## Large ribosomal subunit protein uL15/eL18 domain-containing protein (LOC100306183) in Glycine max [C6SYC0]

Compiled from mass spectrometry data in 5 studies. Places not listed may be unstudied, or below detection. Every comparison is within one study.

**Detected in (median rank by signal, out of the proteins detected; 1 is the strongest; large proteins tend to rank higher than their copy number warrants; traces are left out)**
* leaf | #650 of 4500 (2 studies, 580 to 720)
* seed | #1300 of 3500 (1 study)
* alternative protein food | #2000 of 4300 (1 study)
* root | #2900 of 5500 (1 study)